== yqjA (Uncharacterized protein YqjA), Bacillus subtilis ==

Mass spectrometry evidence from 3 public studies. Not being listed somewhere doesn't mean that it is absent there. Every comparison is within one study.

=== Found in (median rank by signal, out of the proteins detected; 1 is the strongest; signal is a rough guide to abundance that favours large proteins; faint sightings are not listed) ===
cultured cells	no. 1100 of 1900 (2 studies, 1000 to 1200)

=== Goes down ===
3% ethanol (60 min) vs untreated — Bacillus subtilis PY79 wild-type cells — 3× (n=3)
3% ethanol (60 min) vs untreated, in stressosome deletion strain — Bacillus subtilis PY79 cells with clean deletion of rsbRA-rsbS and all other stressosome components — quantified only in Deletion untreated (n=3)
3% ethanol (60 min) vs untreated, in rsbRA/rsbS stop-codon strain — Bacillus subtilis PY79 cells with stop codons in rsbRA and rsbS and deletion of other stressosome components — quantified only in Stop untreated (n=3)
rsbRA and rsbS stop codons with other stressosome component deletions vs wild type, untreated — Bacillus subtilis PY79 cells with stop codons in rsbRA and rsbS and deletion of other stressosome components vs Bacillus subtilis PY79 wild-type cells — 2.2× (n=3)